**Os02g0162500 (30S ribosomal protein S11, chloroplastic), Oryza sativa**

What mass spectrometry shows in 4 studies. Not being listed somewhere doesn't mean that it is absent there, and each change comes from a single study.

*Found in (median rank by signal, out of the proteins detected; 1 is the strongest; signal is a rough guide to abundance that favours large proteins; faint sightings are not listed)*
• shoot  rank 210 of 4300 (1 study)
• shoot (Oryza sativa with Rhizoctonia solani)  rank 250 of 4300 (1 study)
• seedling  rank 260 of 4200 (1 study)
• leaf  rank 1600 of 8200 (2 studies, 1400 to 1900)

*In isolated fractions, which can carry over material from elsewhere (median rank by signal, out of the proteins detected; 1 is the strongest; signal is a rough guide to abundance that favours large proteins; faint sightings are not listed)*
• shoot, extracellular vesicles  rank 150 of 3900 (1 study)
• shoot, extracellular vesicles (Oryza sativa with Rhizoctonia solani)  rank 310 of 3300 (1 study)